**Cdc27 Cell division cycle protein 27 homolog in Rattus norvegicus**

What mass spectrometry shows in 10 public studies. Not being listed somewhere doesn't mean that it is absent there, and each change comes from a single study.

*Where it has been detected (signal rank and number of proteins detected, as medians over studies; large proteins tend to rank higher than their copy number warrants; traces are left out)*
* lateral septum [rank 2000 of 3800 (1 study)]
* primitive heart tube [rank 2900 of 7100 (1 study)]
* heart primordium [rank 3000 of 7200 (1 study)]
* frontal cortex [rank 3300 of 6700 (1 study)]
* bone marrow mesenchymal stromal cells [rank 3900 of 7300 (1 study)]
* cardiomyocytes [rank 3800 of 5500 (1 study)]
* neurointermediate lobe of pituitary [rank 4700 of 7400 (2 studies, 4400 to 5100)]
* heart [rank 4600 of 6700 (1 study)]
* INS-1E cells [rank 5600 of 10000 (1 study)]

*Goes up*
* bile acid diet (1% w/w, 10 days) vs control diet [colonic epithelial cells isolated from male Wistar Munich rats]: 1.4x (n=5)